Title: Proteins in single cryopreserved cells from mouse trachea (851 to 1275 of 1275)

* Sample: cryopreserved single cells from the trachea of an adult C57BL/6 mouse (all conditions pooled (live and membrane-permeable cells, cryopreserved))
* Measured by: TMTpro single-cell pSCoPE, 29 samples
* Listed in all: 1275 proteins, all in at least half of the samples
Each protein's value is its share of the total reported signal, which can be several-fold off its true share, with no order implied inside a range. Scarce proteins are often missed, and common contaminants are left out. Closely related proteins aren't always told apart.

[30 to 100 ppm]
* Acaa1a/Acaa1b
* Acot7
* Acot9/Acot10
* Acp1
* Adss2
* Ak1
* Akr7a2
* Aldoc
* Anp32e
* Ap2a2
* Arpc3
* Atp2a3
* Atp2b1/Atp2b4
* Atp6v1b2
* Banf1
* Bcap31
* Blmh
* Capns2/Capns1
* Caprin1
* Cd47
* Cdc37
* Chp1
* Cirbp
* Cldn3
* Cmas
* Cndp2
* Copg1
* Cpne3
* Cpt1a
* Cpt2
* Ddi2
* Ddx3y/Ddx3x/D1Pas1
* Dpep1
* Dpysl3
* Ech1
* Eif1b/Eif1
* Eif2s1
* Eif2s2
* Eml2
* Erlin2/Erlin1
* Ewsr1
* Fabp4
* Farsb
* Flot1
* G3bp1
* Gaa
* Gbp2
* Glb1
* Gmfb
* Gne
* Gstt1
* Hexb
* Hnrnph2
* Hnrnpll
* Hsd17b12
* Hsd17b4
* Huwe1
* Iqgap2
* Itgb4
* Lman1
* Lpp
* Lsm8
* Lxn
* Maoa
* Mapk3
* Matn1
* Me2
* Mob1a/Mob1b
* Mtx1
* Myh1/Myh4/Myh3/…
* Myo6
* Napg
* Ndufb7
* Ndufb9
* Ndufs8
* Niban1
* Nit2
* Nme1
* Nop56
* Nup93
* Nutf2
* Opa1
* Paics
* Palm
* Pcbp2
* Pcna
* Pdcd5
* Pfn2
* Pgm2
* Pitpna
* Prxl2a
* Psma1
* Psma5
* Psmb3
* Psmb6
* Psmb8
* Psmd11
* Psmd2
* Psmd5
* Rab18
* Rab2a/Rab2b
* Rad23b
* Ranbp1
* Rars1
* Rpl10/Rpl10l
* Rpl19
* Rpl22
* Rtcb
* S100a13
* Sart1
* Sec31a
* Septin11/Septin6
* Septin9
* Serpinb2
* Sf3b5
* Sf3b6
* Slc16a11
* Slc25a24
* Snrnp200
* Snx5
* Srpx2
* Srsf2
* Stim1
* Stk26/Stk24/Stk25
* Stoml2
* Strap
* Tjp1
* Tmed9
* Top2b
* Trap1
* Ube2i
* Ube2n
* Ugdh
* Upk1b
* Uso1
* Vamp2/Vamp3
* Vasp
* Vps35
* Wars1
* Xpo1
* Zmpste24

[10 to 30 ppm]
* Acad8
* Acin1
* Actr1a
* Ahsa1
* Aimp1
* Aldh3b1/Aldh3b2/Aldh3b3
* Anpep
* Ap2s1
* Apex1
* Apip
* Appl2
* Arf6
* Arhgap20
* Asah1
* Ass1
* Atp6v0d1
* Bdh1
* Cdv3
* Cenpv
* Cetn2
* Chd4
* Cisd2
* Clic6
* Clint1
* Clip1
* Clybl
* Cnpy4
* Cope
* Cops2
* Cops4
* Coq9
* Coro1b
* Cpsf6
* Crat
* Cyrib
* Dad1
* Ddb1
* Ddx1
* Dhrs3
* Dhrs4
* Dhrs7
* Dpp3
* Dst
* Dync1li1
* Ehd4
* Eif3e
* Eif3f
* Eif3l
* Eif4e
* Eif4h
* Enpp1
* Epb41
* Esyt2
* FAM120A
* Fam162a
* Fbl
* Fkbp2
* Fkbp3
* Flot2
* Fmo1
* Fsip2
* Gbe1
* Gcdh
* Gdi1
* Gfpt1
* Gpt
* Grb2
* Grpel1
* H6pd
* Hars1
* Hexa
* Hint2
* Hmgn5
* Hpcal1/Hpca
* Htra2
* Ide
* Ilf2
* Ktn1
* Lamp1
* Lpcat3
* Lrpap1
* Lsp1
* Lzic
* Mat2a
* Mmut
* Mogs
* Msi2
* Mthfd1l
* Mybbp1a
* Myo1d
* Napa
* Ndufb11
* Nedd4
* Nfu1
* Npepps
* Nsf
* Ociad1
* Os9
* Oxsr1
* Pafah1b1
* Pcmt1
* Pdap1
* Pdpr
* Pdxdc1
* Pfdn6
* Plpbp
* Ppfibp1
* Ppic
* Prkar2a
* Prx
* Psip1
* Psma4
* Psma6
* Psmb2
* Psmb4
* Psmd1
* Psmd12
* Psmd13
* Psmd6
* Ptpn11
* Ptpn23
* Pycr2
* Q91V76 (Ester hydrolase C11orf54 homolog)
* Raly
* Rpl24
* Rprd1b
* Rps17
* Rps6ka3/Rps6ka1/Rps6ka2
* RTRAF
* S100b
* Sae1
* Scin
* Sec22b
* Selenof
* Septin2
* Serbp1
* Serpinb8
* Sf3b2
* Sgcd
* Slc12a2
* Smarcc2
* Smc3
* Sntb2
* Snu13
* Snx12
* Sord
* Spcs1
* Spcs2
* Spta1
* Sptb
* Src/Fyn/Yes1
* Srprb
* Sun2
* Supt16h
* Tf
* Thrap3
* Tomm70
* Top1
* Tpd52l2
* Tpr
* Tpsb2
* Tspan8
* Txnrd1
* Uap1l1
* Ubqln2/Ubqln1
* Ubtf
* Vps4b/Vps4a/Fignl1
* Vsnl1
* Vwa8

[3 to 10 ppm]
* A2m
* Aco1
* Aldh18a1
* Ap2m1
* Arfgef2
* Armc10
* Baiap2
* Cad
* Cand2
* Cbr4
* Cbx1
* Chmp4b
* Comt
* Cpne1
* Crk
* Csnk2a1
* Dab2
* Ddx21
* Ddx46
* Dek
* Dnajc3
* Dock7
* Eea1
* Eif3k
* Elob
* Fam3d/Fam3a
* Fermt2
* Flii
* Fos
* Fubp1
* Gclm
* Gdpd1
* Get3
* Gmds
* Gmps
* Hsbp1
* Itga6
* Lrrc1/Scrib
* Mecr
* Micu2
* Mpc2
* Mydgf
* Nae1
* Ndrg2
* Ndufa13
* Ndufa6
* Ndufs6
* Nfs1
* Nudc
* Pgp
* Plcb3
* Prmt1
* Psmd3
* Psmd7
* Ptgr3
* Ptpa
* Qars1
* Rab21
* Rab5b
* Rab8a
* Ranbp2
* Rpl13a
* Rras
* Sbds
* Serpina3k
* Sf3a1
* Sf3a3
* Shmt2
* Slc25a35
* Smap
* Smarce1
* Srrt
* Stx12
* Stx7
* Tecr
* Tfam
* Thop1
* Timm44
* Tmx4
* Tnks1bp1
* Tpp1
* Trim29
* Tsn
* Uba2
* Xdh

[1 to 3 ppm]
* Afdn
* Ak2
* Arfip1
* Atad3a
* Atxn10
* Cars1
* Dlg1
* Eps15
* Fah
* Gss
* Gstm5
* Ldhb
* Lsm3
* Mapre1
* Mettl26
* Mthfs
* Pafah1b2
* Psmc1
* Ptgr2
* Ptpn6
* Sars1
* Slc25a13
* Stmn1/Stmn2
* Stx4
* Surf4
* Tbca
* Tm9sf2

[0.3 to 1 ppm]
* Farsa
* Ppm1a/Ppm1b
* Usp9x